== Leaf apoplastic fluid of resistant ThatcherLr1 wheat 5 days after leaf rust inoculation versus mock ==

ThatcherLr1 is a near-isogenic line of bread wheat cv. Thatcher that carries the Lr1 leaf rust resistance gene, which makes it resistant to Puccinia triticina race-1. Seedlings were sprayed with race-1 urediniospores in mineral oil or with oil alone, and apoplastic fluid was collected by centrifuging the leaves five days later.

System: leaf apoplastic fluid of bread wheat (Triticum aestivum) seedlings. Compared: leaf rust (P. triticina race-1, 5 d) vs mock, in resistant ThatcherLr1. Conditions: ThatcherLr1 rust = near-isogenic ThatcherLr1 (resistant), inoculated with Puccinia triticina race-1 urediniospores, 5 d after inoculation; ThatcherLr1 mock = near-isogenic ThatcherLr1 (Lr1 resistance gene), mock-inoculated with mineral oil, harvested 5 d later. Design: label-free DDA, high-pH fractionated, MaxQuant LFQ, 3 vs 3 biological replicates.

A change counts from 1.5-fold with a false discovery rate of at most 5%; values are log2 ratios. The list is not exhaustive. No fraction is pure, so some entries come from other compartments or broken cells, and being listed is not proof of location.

Of 2532 proteins tested, 47 were higher and none lower in “ThatcherLr1 rust” than in “ThatcherLr1 mock”.

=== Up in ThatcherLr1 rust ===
Pr-1-1 (Pathogenesis-related protein 1-1): +5.5, 3/3 agree; PR-1.1 (Pathogenesis-related protein 1-3): +5.2, 3/3 agree; TaGlb2b (Endo-beta-1,3-glucanase): +4.7, 3/3 agree; LOC123051078 (Glycosyltransferase): +4.3, 3/3 agree.

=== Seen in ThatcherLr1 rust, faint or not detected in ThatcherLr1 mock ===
Pr-1-5 (Pathogenesis-related protein 1-5): 3/3 replicates; A0A1D6DM41 (Uncharacterized protein): 3/3 replicates; A0A1D6C9I2 (Uncharacterized protein): 3/3 replicates; TaGlb2f (Endo-beta-1,3-glucanase): 3/3 replicates; A0A1D5UKQ1 (Uncharacterized protein): 3/3 replicates; Prx113-A (Peroxidase): 3/3 replicates; W5I4U0 (Uncharacterized protein): 3/3 replicates; W5FHS7 (Uncharacterized protein): 3/3 replicates; A0A1D6S267 (Uncharacterized protein): 3/3 replicates; W5FGU1 (Uncharacterized protein): 3/3 replicates; TRAES_3BF073700020CFD_c1 (KOW domain-containing protein): 3/3 replicates; TUBA (Tubulin alpha chain): 3/3 replicates; W5C1Y1 (Uncharacterized protein): 3/3 replicates; A0A1D5SFJ4 (Uncharacterized protein): 3/3 replicates; TAA_ctg0091b.00180.1 (Retinal dehydrogenase, putative, expressed): 3/3 replicates; A0A1D5U8K8 (Glycosyltransferase): 3/3 replicates; A0A1D5W9J1 (Uncharacterized protein): 3/3 replicates.
PTTG_12725 (Secreted protein) from Puccinia triticina: 3/3 replicates; Q8GVD3 (Thioredoxin): 3/3 replicates; A0A1D6CRK0 (Uncharacterized protein): 3/3 replicates; gstf5 (Glutathione transferase F5): 3/3 replicates; A0A1D5UG74 (Fe2OG dioxygenase domain-containing protein): 3/3 replicates; A0A1D5SY64 (Uncharacterized protein): 3/3 replicates; W5EJK0 (Uncharacterized protein): 3/3 replicates; A0A1D5UGP2 (Peptidoglycan binding-like domain-containing protein): 3/3 replicates; PTTG_07281 (Glucose-regulated protein) from Puccinia triticina: 3/3 replicates; D7RVA7 (UDP-glucosyltransferase): 3/3 replicates; A0A1D5TN46 (Uncharacterized protein): 3/3 replicates; A0A1D5TKV5 (Uncharacterized protein): 3/3 replicates; W5ASA4 (Uncharacterized protein): 3/3 replicates; A0A1D5TKK3 (Glycosyltransferase): 3/3 replicates; A0A1D5ZEP5 (Uncharacterized protein): 3/3 replicates; A0A1D5WFF3 (Uncharacterized protein): 3/3 replicates; A0A1D5YM41 (Uncharacterized protein): 3/3 replicates.
W5CD18 (Uncharacterized protein): 3/3 replicates; W5GCA0 (Uncharacterized protein): 3/3 replicates; A0A1D5SLF7 (Single-stranded DNA binding protein Ssb-like OB fold domain-containing protein): 3/3 replicates; A0A1D6RI06 (Uncharacterized protein): 3/3 replicates; W4ZTY9 (Uncharacterized protein): 3/3 replicates; A0A1D5YFE5 (Uncharacterized protein): 3/3 replicates; A0A1D5Z8F9 (Uncharacterized protein): 3/3 replicates; A0A1D6DH15 (Uncharacterized protein): 3/3 replicates; A0A1D6ABY7 (Uncharacterized protein): 3/3 replicates.

The most strongly raised proteins are pathogenesis-related: PR-1 isoforms, endo-beta-1,3-glucanases and a class III peroxidase, together with a glycosyltransferase. Many of the proteins found only after inoculation are uncharacterized wheat proteins.